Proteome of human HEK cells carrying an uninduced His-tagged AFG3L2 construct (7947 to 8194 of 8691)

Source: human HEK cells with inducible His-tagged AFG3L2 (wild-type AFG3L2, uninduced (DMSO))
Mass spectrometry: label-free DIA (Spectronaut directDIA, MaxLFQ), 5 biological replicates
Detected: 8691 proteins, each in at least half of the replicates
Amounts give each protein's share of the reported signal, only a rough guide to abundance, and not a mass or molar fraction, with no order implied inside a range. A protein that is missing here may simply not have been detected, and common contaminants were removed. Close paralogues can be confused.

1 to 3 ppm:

ABTB2
ACSM3
ADGRL3
AGO4
AIF1L
AMOTL2
APTX
ARAP3
ARV1
ATF5
BCLAF3
BMPR2
C12orf60
C2orf42
C8orf82
C9orf40
CAB39L
CBARP
CCDC85B
CCDC9B
CCNT2
CEP295
CEP68
CHMP2A
CHST7
CIR1
COQ4
CREB3L2
CSGALNACT2
CYTH2
DAAM2
DACT1
DACT3
DENND3
DGCR6L
DNAJC12
DOCK3
DUSP7
E2F7
EAF2
EIF4E3
ERVK3-1
FAM110B
FAM118A
FAT4
FOSB
FRS2
FYN
GRB14
HASPIN
HIPK2
IFFO1
IRF2
KALRN
KDELR1
KIAA1328
KIAA1549L
KIF26B
KIF3C
KLHL23
KLHL5
KRIT1
LATS2
LRP12
LRR1
LRRC20
MCOLN1
MCRIP2
MCTS2
MGAT4A
MICB
MLLT6
MOCOS
MRM2
MRPS16
MYLK
NCKAP1L
NMNAT3
NRIP1
OXSM
PARD6B
PARPBP
PCSK5
PDE8B
PDE9A
PER1
PHLDA1
PIK3CD
PLCE1
PLXNB1
PPP1R16A
PPP1R3E
PREX1
PRKD3
PRRT3
PRSS12
RALGPS1
RBBP8
RENBP
REXO1L1P
RGL2
RIMS3
RPS6KA6
RPUSD3
SALL3
SCO1
SEMA4B
SERPINI1
SERTAD4
SETD9
SGSM2
SH3BGR
SH3BP2
SLC25A23
SLC35F5
SLC41A2
SLC43A2
SLX4IP
SMPD2
SNX16
SREBF1
SSH3
ST3GAL5
ST7
STOML1
STOX2
STX17
TAB3
TBX1
TCEAL1
TFAP2C
TMEM132A
TMEM63C
TNC
TRMT12
UBOX5
VSNL1
WDR45B
WDR5B
WNT5B
ZBED3
ZBTB43
ZBTB5
ZFP90
ZFPM1
ZKSCAN3
ZNF181
ZNF225
ZNF273
ZNF283
ZNF324B
ZNF354B
ZNF391
ZNF436
ZNF594
ZNF66
ZNF813
ZSCAN31
ZSWIM1

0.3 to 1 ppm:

ABCB9
ACVR1B
ACVR2A
ADAP2
AMH
AMIGO1
APOBEC3B
ARHGAP23
ARHGEF37
ATP6V1G2
BRF1
BTRC
CCDC57
CEP162
CNTRL
COL18A1
COMTD1
CRYBG1
DCLRE1C
DNAAF9
DUSP22
E2F2
FANCM
FBN1
FBXO41
FICD
FNIP2
FRRS1
FZD8
GAREM1
GATA3
GPR155
GSTM2
HUNK
IDUA
INTS8
KIZ
KLHDC3
LOC122526780
MICU3
MNT
MREG
MXD4
PACSIN1
PADI2
PALB2
PBLD
PGBD1
PIAS3
PINK1
PITPNM1
PLXND1
PRICKLE1
RASA4
RBAK
RNF11
RNF43
SFXN5
SHARPIN
SNCG
STK36
STS
STYXL1
SYT7
TEP1
THAP1
TMCC2
TPBG
TPCN2
UHMK1
VAT1L
ZFAND1
ZFP82
ZNF101
ZNF221
ZNF224
ZNF329
ZNF345
ZNF382
ZNF431
ZNF584
ZNF615
ZNF624
ZNF74
ZNF740
ZNF790
ZNF805
ZNF808
ZNF91